Cftr (CF transmembrane conductance regulator, isoform A) in Drosophila melanogaster [Q9VC63]

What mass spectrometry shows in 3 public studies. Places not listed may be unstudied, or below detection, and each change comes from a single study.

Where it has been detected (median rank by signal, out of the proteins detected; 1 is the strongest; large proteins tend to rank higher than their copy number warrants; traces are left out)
* prepupa  #1800 of 6900 (1 study)
* testis  #2000 of 5700 (1 study)
* larva  #1900 of 5000 (1 study)

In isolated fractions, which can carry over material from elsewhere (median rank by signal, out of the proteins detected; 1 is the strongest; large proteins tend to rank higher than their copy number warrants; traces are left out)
* S2 cells, lipid droplets  #780 of 4100 (1 study)